# Homo sapiens DVL3, Segment polarity protein dishevelled homolog DVL-3

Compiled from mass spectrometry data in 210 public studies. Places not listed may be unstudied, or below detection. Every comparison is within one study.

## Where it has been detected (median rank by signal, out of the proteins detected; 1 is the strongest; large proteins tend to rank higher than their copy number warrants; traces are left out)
soleus muscle — rank 1900 of 5800 (1 study)
iPSC-derived retinal pigment epithelium — rank 2100 of 7600 (1 study)
blastocyst — rank 2400 of 5800 (1 study)
iPSC-derived astrocytes (Homo sapiens with JC polyomavirus) — rank 2900 of 7600 (1 study)
LGG275 astrocytoma cells — rank 2500 of 5300 (1 study)
pluripotent stem cell-derived neurons — rank 2400 of 4100 (1 study)
organotypic epidermis — rank 3200 of 6700 (1 study)
neuroepithelial stem cells — rank 2200 of 3200 (1 study)
iPSC-derived cortical neurons — rank 2700 of 4600 (1 study)
LM2 cells — rank 3400 of 7400 (1 study)
HEK293 Flp-In cells — rank 3600 of 8400 (1 study)
iPSC-derived astrocytes — rank 3300 of 6900 (2 studies, 3000 to 3600)
lentoid bodies — rank 3700 of 8700 (1 study)
induced neurons — rank 3400 of 7600 (3 studies, 3400 to 4100)
A2780 cells — rank 3400 of 7300 (1 study)
trophectoderm-like cells — rank 3800 of 8600 (1 study)
neural progenitor cells — rank 3600 of 7500 (2 studies, 2600 to 4600)
dermal fibroblasts — rank 3200 of 5800 (3 studies, 3100 to 3900)
fibroblasts — rank 3300 of 5700 (2 studies, 2600 to 3900)
ARPE-19 cells — rank 3900 of 8300 (1 study)
HEK293A cells — rank 2900 of 4400 (1 study)
NCI-H1568 cells — rank 3700 of 7200 (1 study)
bronchoalveolar lavage fluid — rank 3000 of 4600 (1 study)
kidney tubular epithelial cells — rank 4200 of 9200 (1 study)
SEM cells — rank 4000 of 8100 (1 study)
MCF7 cells — rank 3800 of 7300 (4 studies, 3300 to 5300)
Flp-In T-REx 293 cells — rank 4100 of 8300 (1 study)
iPSC-derived cardiomyocytes — rank 3700 of 6500 (3 studies, 2700 to 6500)
HFFF-TERT fibroblasts (Homo sapiens with human cytomegalovirus) — rank 3500 of 5800 (1 study)
Huh7 cells — rank 4500 of 9800 (3 studies, 4500 to 5500)
embryoid bodies — rank 4500 of 9500 (1 study)
mesenchymal stem cells — rank 4000 of 7500 (1 study)
MDA-MB-231 cells — rank 4500 of 9300 (4 studies, 3700 to 6100)
BE(2)-C cells — rank 4100 of 7400 (1 study)
Hs 578T cells — rank 3500 of 5500 (1 study)
articular chondrocytes — rank 4000 of 7200 (1 study)
metastatic pancreatic ductal adenocarcinoma tumor — rank 4000 of 7000 (1 study)
induced pluripotent stem cells — rank 4300 of 7900 (8 studies, middle half 4100 to 4500)
OVSAHO cells — rank 3400 of 5000 (1 study)
HEK293 cells — rank 4400 of 8500 (10 studies, middle half 4000 to 4900)
brain organoids (Homo sapiens with Oropouche virus) — rank 3500 of 5200 (1 study)
NIH:OVCAR-3 cells — rank 3400 of 4900 (1 study)
Flp-In 293 cells — rank 4200 of 7700 (1 study)
head and neck squamous cell carcinoma tumor — rank 4600 of 9200 (1 study)
KM12L4a cells — rank 3600 of 5600 (1 study)
T47D cells — rank 4000 of 6900 (1 study)
HCT116 cells — rank 4700 of 9000 (2 studies, 4300 to 5000)
cancer cell lines — rank 4200 of 7300 (1 study)
HFFF2 cells — rank 4100 of 6700 (1 study)
skin tumor — rank 4000 of 6500 (1 study)
glioblastoma cells — rank 4700 of 8700 (2 studies, 3500 to 5800)
DAOY cells — rank 4200 of 7000 (1 study)
mesangial cells — rank 4100 of 6800 (1 study)
SW480 cells — rank 4700 of 8500 (3 studies, 3500 to 4900)
1321N1 cells — rank 5200 of 11000 (1 study)
esophagus — rank 3900 of 6000 (1 study)
MDA-MB-468 cells — rank 4800 of 8800 (2 studies, 4400 to 5100)
colon organoids — rank 4200 of 6800 (1 study)
pleura — rank 3800 of 5500 (1 study)
low-grade serous ovarian carcinoma cell lines — rank 3800 of 5500 (1 study)
SH-SY5Y cells — rank 4900 of 9000 (6 studies, 3900 to 5800)
embryonic stem cells — rank 5000 of 9300 (2 studies, 4000 to 5900)
BT-20 cells — rank 4700 of 8100 (1 study)
tumor — rank 4100 of 6200 (1 study)
bone marrow mesenchymal stromal cells — rank 4000 of 5800 (1 study)
iPSC-derived neural cells — rank 4700 of 8300 (1 study)
PC-3 cells — rank 4700 of 7900 (2 studies, 4200 to 5100)
K562 cells — rank 4400 of 7000 (4 studies, 950 to 5600)
U2OS cells — rank 4600 of 7600 (3 studies, 3900 to 6100)
BT-549 cells — rank 4500 of 7200 (2 studies, 4000 to 4900)
neural stem cells — rank 4800 of 8400 (2 studies, 4300 to 5300)
telencephalic organoids — rank 4000 of 5900 (1 study)
HT-29 cells — rank 5100 of 9400 (2 studies, 4900 to 5400)
HaCaT cells — rank 5000 of 9000 (2 studies, 4900 to 5200)
HAP1 cells — rank 4500 of 7200 (5 studies, 3900 to 4800)
ovarian tumor — rank 4800 of 8100 (2 studies, 4600 to 5100)
iPSC-derived midbrain dopaminergic neurons — rank 4400 of 6800 (2 studies, 4200 to 4700)
RCC4 cells — rank 4300 of 6300 (1 study)
KM12 cells — rank 4400 of 6700 (1 study)
Huh7 cells (Homo sapiens with MERS coronavirus) — rank 4500 of 6900 (1 study)
prostate cancer cells — rank 5300 of 9600 (1 study)
proximal tubular epithelial cells — rank 4300 of 6400 (1 study)
iPSC-derived cardiac cells — rank 4500 of 6800 (1 study)
MAST109 cells — rank 5100 of 8700 (1 study)
MEL202 R625G-DEG cells — rank 4900 of 7900 (1 study)
MFM223 and MDA-MB-231 cells — rank 4600 of 6900 (1 study)
THP-1 macrophages — rank 4600 of 7100 (1 study)
HFFF-TERT fibroblasts (Homo sapiens with Human betaherpesvirus 5) — rank 4600 of 7000 (2 studies, 4100 to 5200)
KCNR cells — rank 5200 of 8700 (1 study)
colorectal tumor — rank 5600 of 10000 (1 study)
Calu-3 cells (Homo sapiens with Severe acute respiratory syndrome coronavirus 2) — rank 4800 of 7400 (1 study)
cardiac organoids — rank 4600 of 6600 (1 study)
NCI-H660 cells — rank 5500 of 9500 (1 study)
LNCaP AI cells — rank 4600 of 6700 (1 study)
DLD-1 cells — rank 5400 of 9300 (2 studies, 4400 to 6400)
EBC-1 cells — rank 4800 of 7100 (1 study)
HEK293T cells — rank 5100 of 8000 (6 studies, 4400 to 6100)
MM.1S cells — rank 5000 of 7600 (2 studies, 4600 to 5500)
PANC-1 cells — rank 5200 of 8200 (2 studies, 5100 to 5400)
THP-1 macrophages (Homo sapiens with Vaccinia virus) — rank 4900 of 7200 (1 study)
iPSC-derived macrophages — rank 4900 of 7200 (2 studies, 3600 to 6300)
HepG2 cells — rank 5100 of 7700 (4 studies, 3100 to 5300)
foreskin fibroblasts — rank 5500 of 9000 (1 study)
SK-MEL-28 cells — rank 6100 of 11000 (1 study)
OCI-Ly1 cells — rank 5300 of 7900 (1 study)
LS180 cells — rank 6200 of 11000 (1 study)
cholangiocytes — rank 5200 of 7500 (1 study)
endothelial colony forming cells — rank 5500 of 8300 (1 study)
medulloblastoma — rank 5300 of 7700 (2 studies, 4800 to 5700)
LNCaP cells — rank 5300 of 7700 (2 studies, 4600 to 6000)
D283 Med cells — rank 6000 of 9600 (1 study)
Merkel cell carcinoma xenograft tumor (Homo sapiens with Mus musculus) — rank 6400 of 11000 (1 study)
COR-L24 cells — rank 5800 of 8500 (1 study)
medulloblastoma tumor — rank 5800 of 8300 (1 study)
Mast97 cells — rank 6000 of 8700 (1 study)
SNU-C5 cells (Homo sapiens with Escherichia coli) — rank 6300 of 9100 (1 study)

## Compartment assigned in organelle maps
cytosol — NCI-H2009 cells, SGBS adipocytes, SGBS preadipocytes
nucleus (UniProt gives cytoplasm) — CFBE41o- cells

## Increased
ITM2B knockdown vs control, in migrasomes purified from human 786-O renal carcinoma cells: 1.7-fold (n=3)
bleomycin (60 ug/mL, 72 h) vs DMSO control, in human A549 lung adenocarcinoma cells: 1.5-fold (n=5)
osteogenic induction for 14 days vs growth medium (day 0), control shRNA cells, in human ASC/TERT1 adipose-derived mesenchymal stem cells carrying a control shRNA vector: 2.1-fold (n=3)
embryoid body differentiation vs undifferentiated stem cells, in embryoid bodies differentiated from human HS980 embryonic stem cells vs human HS980 embryonic stem cells: 1.4-fold (n=3)
TGFB1 (10 ng/mL, 48 h) vs untreated, in human HCCLM3 hepatocellular carcinoma cells: quantified only in TGFB1 (n=3)
SDHA knockout vs control, in human HEK293 cells: 1.6-fold (n=3)
hypoxia (1% O2, 1 week) vs normoxia (21% O2), in human HEK293 wild-type cells: 2.2-fold (n=3)
MLN4924 vs DMSO in complete medium, in human HEK293T cells: 2-fold (n=4)
day 2 vs day 0 of neuronal differentiation, in H9 human embryonic stem cells differentiating into induced neurons by NGN2 induction: 1.5-fold (n=2)
day 4 vs day 0 of neuronal differentiation, in H9 human embryonic stem cells differentiating into induced neurons by NGN2 induction: 1.7-fold (n=2)
day 6 vs day 0 of neuronal differentiation, in H9 human embryonic stem cells differentiating into induced neurons by NGN2 induction: 1.6-fold (n=2)
day 8 vs day 0 of neuronal differentiation, in H9 human embryonic stem cells differentiating into induced neurons by NGN2 induction: 1.8-fold (n=2); this study has 2 more such comparisons
day 7 of neuronal induction vs undifferentiated iPSCs, in human iPSC-derived cells carrying doxycycline-inducible NGN2, cultured feeder-free: 2-fold (n=3)
day 14 of neuronal induction vs undifferentiated iPSCs, in human iPSC-derived cells carrying doxycycline-inducible NGN2, cultured feeder-free: 1.7-fold (n=3)
day 60 vs day 5 of maturation, cTnC D65A mutant, in human iPSC-derived cardiomyocytes: 3.8-fold (n=3)
iPSC-derived endothelial cells (day 21) vs undifferentiated iPSCs, in human iPSC-derived endothelial cells vs human induced pluripotent stem cells: 8.2-fold (n=3)
day 17 of differentiation vs day 0, in human induced pluripotent stem cells differentiated into keratinocytes in culture: 1.7-fold (n=5)
day 10 of neuronal differentiation vs undifferentiated iPSCs, in human KOLF2.1J iPSCs differentiated into neurons in culture: 1.8-fold (n=5)
day 14 of neuronal differentiation vs undifferentiated iPSCs, in human KOLF2.1J iPSCs differentiated into neurons in culture: 1.6-fold (n=5)
day 21 of neuronal differentiation vs undifferentiated iPSCs, in human KOLF2.1J iPSCs differentiated into neurons in culture: 1.6-fold (n=5)
day 9 of differentiation vs day 0 iPSCs, in human Ff-I01 iPSCs differentiated into hepatocyte-like cells in 2D culture: 1.4-fold (n=3)
day 15 of differentiation vs day 0, wild type, in human LUHMES cells differentiated towards neurons in culture: 2-fold (n=3)
long-term estrogen-deprived (LTED) cells in their own estrogen-free medium vs parental cells in normal medium, in human MCF7 breast cancer cells: 1.6-fold (n=3)
palbociclib (7 days) vs DMSO, in serum-containing medium, in human MDA-MB-231 breast cancer cells: 1.5-fold (n=2)
palbociclib (7 days) vs DMSO, serum-free medium for the last 24 h, in human MDA-MB-231 breast cancer cells: 1.4-fold (n=3)
3 nM carfilzomib (16 h) vs DMSO, in human OPM2 multiple myeloma cells: 1.4-fold (n=3)
day 3 vs day 0 of neuronal induction, 2D culture, in human ReNcell neural stem cells differentiated into neurons: 1.7-fold (n=2)
day 8 vs day 0 of neuronal induction, 2D culture, in human ReNcell neural stem cells differentiated into neurons: 1.9-fold (n=2)
day 18 vs day 0 of neuronal induction, 2D culture, in human ReNcell neural stem cells differentiated into neurons: 1.7-fold (n=2)
day 18 vs day 0 of neuronal induction, 3D culture, in human ReNcell neural stem cells differentiated into neurons: 1.5-fold (n=2)

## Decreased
22Rv1 prostate cancer cells vs benign RWPE-1 cells, both in MEM, in human 22Rv1 prostate cancer cells vs human RWPE-1 benign prostate epithelial cells: 1.5-fold (n=3)
HIV-1 and SARS-CoV-2 co-infection vs mock, in primary human brain astrocytes cultured from healthy cortical tissue: 1.5-fold (n=3)
Torin plus ATR inhibitor vs Torin alone, in cultured human cells (FamC set): 1.4-fold (n=4)
embryoid bodies vs iPSCs, in embryoid bodies differentiated from human hi12 iPSCs vs human hi12 induced pluripotent stem cells: 1.7-fold (n=3)
5 µM FRB44 vs untreated, in patient-derived GNS166 glioma stem cells cultured as adherent neural stem cell cultures: 2-fold (n=4)
IFNγ vs untreated, in human HAP1 wild-type cells: 1.5-fold (n=3)
JC polyomavirus infection (day 21) vs mock infection, in small extracellular vesicles from the supernatant of human iPSC-derived astrocytes: 1.5-fold (n=4)
day 5 vs day 3 of doxycycline-induced NGN3 differentiation, in human NGN3-inducible iPSC-derived neurons (NGN3m line) differentiated in culture: 1.8-fold (n=3)
day 10 vs day 1 of differentiation, with IGF1, in primary human myotubes differentiated in culture from skeletal muscle myoblasts in serum-free medium: 2.9-fold (n=4)
doxycycline-induced CDS2 knockout vs DMSO vehicle, in human OMM2.5 uveal melanoma cells expressing Cas9 with a doxycycline-inducible CDS2 sgRNA: 1.3-fold (n=3)
MVA infection (12 h) vs mock-infected (12 h), in PMA-differentiated human THP-1 macrophages: 1.3-fold (n=2)
DON plus prostratin vs untreated, in human U937 promonocytic cells: 1.4-fold (n=3)
TBXT-inhibiting DARPin D4 vs control DARPin E3_5, both with non-targeting sgRNA, in human UM-Chor1 chordoma cells expressing Cas9: 1.7-fold (n=3)
reconditioning with whole blood vs decellularized, in tissue-engineered human veins: 1.4-fold (n=15)

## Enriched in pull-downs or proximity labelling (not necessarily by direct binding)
BirA*-TLK2 pull-down vs BirA* alone, in streptavidin pull-downs of biotinylated proteins from human AD-293 cells transiently expressing BirA* fusions, grown with biotin: 2.4-fold (n=9)
BioID2-CRBN pull-down vs control, in streptavidin pull-downs of biotinylated proteins from cultured human epithelial cells expressing BioID2 constructs: 2.2-fold (n=5)
RAF1 catalytic domain-TurboID vs GFP-TurboID, both in full medium, in streptavidin pull-downs of biotinylated proteins from human cells with doxycycline-inducible TurboID fusions: 2-fold (n=3)
biotin labeling vs no biotin, both after bafilomycin A1 pretreatment, in streptavidin pull-downs from human cells expressing miniTurbo-OPTN-GFP: 5.2-fold (n=4)
PLK1-3HA pull-down vs control pull-down, in anti-HA pull-downs from human cultured cells arrested in mitosis with nocodazole and treated with BI-2536: quantified only in PLK1-3HA (n=6)
LNA phosphorothioate SSO pull-down vs beads alone, in streptavidin bead pull-downs from lysates of differentiated human KM571 muscle cells: quantified only in LNA SSO (n=3)
2'MOE phosphorothioate SSO pull-down vs beads alone, in streptavidin bead pull-downs from lysates of differentiated human KM571 muscle cells: quantified only in 2'MOE SSO (n=3)
BirA*-GR pull-down vs BirA* alone, both vehicle-treated, in BioID streptavidin pull-downs of BirA*-GR from human Flp-In T-REx 293 cells vs streptavidin pull-downs of BirA* control from human Flp-In T-REx 293 cells: 2.4-fold (n=2)
UXT BioID vs EGFP BioID, with FBS, in streptavidin pull-downs of BioID-labelled proteins from human Flp-In T-REx 293 cells: 3.2-fold (n=3)
UXT BioID vs EGFP BioID, starvation, in streptavidin pull-downs of BioID-labelled proteins from human Flp-In T-REx 293 cells: 3.3-fold (n=3)
BirA-ADAR1 p150 vs BirA-GFP, untreated, in BioID proximity-labeling pull-downs from human Flp-In T-REx 293 cells: quantified only in p150 untreated (n=3)
BirA-ADAR1 p150 vs BirA-GFP, both interferon alpha 2a treated, in BioID proximity-labeling pull-downs from human Flp-In T-REx 293 cells: quantified only in p150 IFN (n=3)
BirA-ADAR1 p150 vs BirA-GFP, both poly(I:C) treated, in BioID proximity-labeling pull-downs from human Flp-In T-REx 293 cells: 2.4-fold (n=3)
BirA-ADAR1 p150 EAA mutant vs BirA-GFP, both interferon alpha 2a treated, in BioID proximity-labeling pull-downs from human Flp-In T-REx 293 cells: quantified only in p150 EAA IFN (n=3)
BirA-ADAR1 p150 EAA mutant vs BirA-GFP, both poly(I:C) treated, in BioID proximity-labeling pull-downs from human Flp-In T-REx 293 cells: 2.5-fold (n=3)
TurboID-UPF3B wild type vs TurboID control, in proximity-labelled proteins in human Flp-In T-REx 293 UPF3B knockout cells: quantified only in UPF3B wild type (n=3)
RNPS1 C-terminal deletion-TurboID vs NLS-TurboID control, in streptavidin pull-downs of biotinylated proteins from human HEK293 Flp-In T-REx cells expressing FLAG-TurboID constructs: quantified only in RNPS1 DelC (n=4)
RNPS1 RRM-TurboID vs NLS-TurboID control, in streptavidin pull-downs of biotinylated proteins from human HEK293 Flp-In T-REx cells expressing FLAG-TurboID constructs: quantified only in RNPS1 RRM (n=4)
BioID2-RPA1 pull-down vs parental cells without bait, untreated, in streptavidin pull-downs of biotinylated proteins from human HEK293 Flp-In T-REx cells: quantified only in RPA1 untreated (n=3)
BioID2-RPA3 pull-down vs parental cells without bait, untreated, in streptavidin pull-downs of biotinylated proteins from human HEK293 Flp-In T-REx cells: quantified only in RPA3 untreated (n=3)
active ARL5A (Q70L) bait vs BioID2 alone, in NeutrAvidin pull-downs of biotinylated proteins from human HEK293T cells expressing mitochondria-targeted BioID2 fusions: 2.4-fold (n=3)
active ARL5B (Q70L) bait vs BioID2 alone, in NeutrAvidin pull-downs of biotinylated proteins from human HEK293T cells expressing mitochondria-targeted BioID2 fusions: 2.5-fold (n=3)
HDAC1-BirA* pull-down vs BirA*-NLS, in streptavidin pull-downs from human HEK293T cells transiently expressing BirA* fusion proteins: 4.7-fold (n=3)
BirA*-CoREST1 pull-down vs BirA*-NLS, in streptavidin pull-downs from human HEK293T cells transiently expressing BirA* fusion proteins: 2.3-fold (n=3)
N-terminal BirA-PAX3-FOXO1 proximity labelling vs BirA alone, in streptavidin pull-downs of biotinylated proteins from human HEK293T cells: 4.3-fold (n=4)
C-terminal BirA-PAX3-FOXO1 proximity labelling vs BirA alone, in streptavidin pull-downs of biotinylated proteins from human HEK293T cells: 4.4-fold (n=4)
miniTurbo-CSNK1G1 (30 min biotin) vs miniTurbo-V5 alone (60 min biotin), in streptavidin pull-downs from human HEK293T cells: quantified only in CK1γ1 bait (n=3)
TRMT112-BirA* pull-down vs BirA* alone, in BioID streptavidin pull-downs from human HEK293T cells: 5.1-fold (n=5)
TRMT112-BirA* pull-down vs eGFP-BirA*, in BioID streptavidin pull-downs from human HEK293T cells: 2.5-fold (n=5)
BioID1-LRRK2 pull-down vs BioID1 tag alone, in BioID1 streptavidin pull-downs from human HEK293T cells: 3.7-fold (n=8)
BioID2-LRRK2 pull-down vs BioID2 tag alone, in BioID2 streptavidin pull-downs from human HEK293T cells: 5.6-fold (n=9)
anti-TOPBP1 pull-down vs control IgG pull-down, in anti-TOPBP1 or control IgG pull-downs from human HEK293TN cells: quantified only in TOPBP1 IP (n=9)
BirA-YAP pull-down vs BirA empty, in streptavidin BioID pull-downs from human LX-2 hepatic stellate cells: 3.2-fold (n=3)
BirA-KINDLIN3 vs wild type, both with biotin, in streptavidin pull-downs from human NB4 promyelocytic leukemia cells differentiated with ATRA for 7 days: quantified only in BirA-KINDLIN3 + biotin (n=3)
YFP-PML pull-down vs wild-type control pull-down, both untreated, in anti-GFP nanobody pull-downs from nuclear extracts of human U2OS cells: 2.8-fold (n=4)
YFP-PML pull-down vs wild-type control pull-down, both treated with 1 uM arsenic for 2 h, in anti-GFP nanobody pull-downs from nuclear extracts of human U2OS cells: 3.1-fold (n=4)
myc-BirA*-TLE3 proximity labelling vs myc-BirA* alone, in streptavidin pull-downs from human U2OS cells expressing myc-BirA* constructs: 2.1-fold (n=2)
MX2-TurboID fusion vs TurboID released from MX2 (T2A control), no interferon, in streptavidin pull-downs of biotinylated proteins from human U87-MG cells expressing doxycycline-induced MX2 constructs with TurboID: 2.2-fold (n=4)
MX2-TurboID fusion vs TurboID released from MX2 (T2A control), both infected with HSV-1, in streptavidin pull-downs of biotinylated proteins from human U87-MG cells expressing doxycycline-induced MX2 constructs with TurboID: 2.2-fold (n=4)

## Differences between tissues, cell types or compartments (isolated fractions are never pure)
nucleus vs cytosol, resting cells, in Homo sapiens CD4+ T cells: 1.8-fold lower (n=3)
membrane/organelle fraction vs cytosol, resting cells, in Homo sapiens CD4+ T cells: 1.6-fold lower (n=3)
neurites vs somata, wild-type ZNF804A, in Homo sapiens iPSC-derived cortical neurons: 2-fold higher (n=5)

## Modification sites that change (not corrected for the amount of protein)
S112 phosphorylation (Q92997): 2 µM rosiglitazone vs solvent control, in differentiated human SGBS adipocytes at day 12: 2.8-fold lower (n=4)
S112 phosphorylation (Q92997): differentiated adipocytes (solvent) vs preadipocytes, in differentiated human SGBS adipocytes at day 12 vs human SGBS preadipocytes: 1.5-fold higher (n=4)
S125 phosphorylation (Q92997): CT45 siRNA vs control siRNA, carboplatin, in human 59M ovarian cancer cells: 1.7-fold lower (n=4)
S125 phosphorylation (Q92997): 10% serum (10 min) vs untreated, in human cardiac myocytes (HCM) in culture: 1.8-fold lower (n=4)
S125 phosphorylation (Q92997): monkeypox virus infection (24 h) vs mock, in human foreskin fibroblast HFF-1 cells: 2.2-fold lower (n=5)
S125 phosphorylation (Q92997): calcium ionophore-derived EVs (30 min) vs PBS, in human HMEC-1 microvascular endothelial cells: 2.6-fold lower (n=3)
S125 phosphorylation (Q92997): DYRK1A(WT)-SFB overexpression vs parental, in human RPE-1 retinal pigment epithelial cells: 1.8-fold higher (n=4)
S125 phosphorylation (Q92997): kinase-dead DYRK1A(K188R)-SFB vs wild-type DYRK1A-SFB overexpression, in human RPE-1 retinal pigment epithelial cells: 1.9-fold lower (n=4)
S125 phosphorylation (Q92997): 8 days vs 0 min of differentiation, in human pluripotent stem cells differentiating into cerebral organoids: 1.3-fold higher (n=4)
S340 phosphorylation (Q92997): differentiated adipocytes (solvent) vs preadipocytes, in differentiated human SGBS adipocytes at day 12 vs human SGBS preadipocytes: quantified only in preadipocytes (n=4)
S48 phosphorylation (Q92997): 10% serum (10 min) vs untreated, in human BT-474 cells: 4.2-fold lower (n=4)
S48 phosphorylation (Q92997): VEGFA (15 min) vs untreated, in human coronary artery endothelial cells in culture: 3.9-fold lower (n=4)
S48 phosphorylation (Q92997): 10% serum (10 min) vs untreated, in human DLD-1 cells: 5.2-fold lower (n=4)
S48 phosphorylation (Q92997): 10% serum (10 min) vs untreated, in human ML-1 cells: 5.5-fold lower (n=4)
S605 phosphorylation (Q92997): MRTX1257 (72 h) vs DMSO, in human SW837 colorectal cancer cells: 3.4-fold higher (n=4)
S622 phosphorylation (Q92997): 8 days vs 0 min of differentiation, in human pluripotent stem cells differentiating into cerebral organoids: 1.9-fold higher (n=4)
S700 phosphorylation (Q92997): 10% serum (10 min) vs untreated, in human ML-1 cells: 14-fold lower (n=4)
T695 phosphorylation (Q92997): 10% serum (10 min) vs untreated, in human cardiac myocytes (HCM) in culture: 3.5-fold lower (n=4)
Y17 phosphotyrosine (Q92997): BTK L528W vs wild-type BTK, both DMSO-treated, in human TMD8 lymphoma cells expressing BTK: 1.4-fold lower (n=2)
Y17 phosphotyrosine (Q92997): pirtobrutinib vs DMSO in wild-type BTK cells, in human TMD8 lymphoma cells expressing BTK: 1.8-fold lower (n=2)
Y17 phosphotyrosine (Q92997): pirtobrutinib vs DMSO in BTK L528W cells, in human TMD8 lymphoma cells expressing BTK: 4.4-fold lower (n=3)